SAUSA300_1523 (Putative pyruvate, phosphate dikinase regulatory protein), Staphylococcus aureus [Q2FGG0]

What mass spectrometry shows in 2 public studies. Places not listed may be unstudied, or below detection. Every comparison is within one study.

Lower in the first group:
- 500 µM 2,2-dipyridyl (6 h) vs untreated, in Staphylococcus aureus USA300 LAC wild-type cells grown in TSB: 1.5x (n=3)
- 6 h vs 3 h of growth, in secreted proteins from Staphylococcus aureus USA300 LAC cultures grown in TSB: 1.9x (n=4)
- 16 h vs 3 h of growth, in secreted proteins from Staphylococcus aureus USA300 LAC cultures grown in TSB: 1.7x (n=4)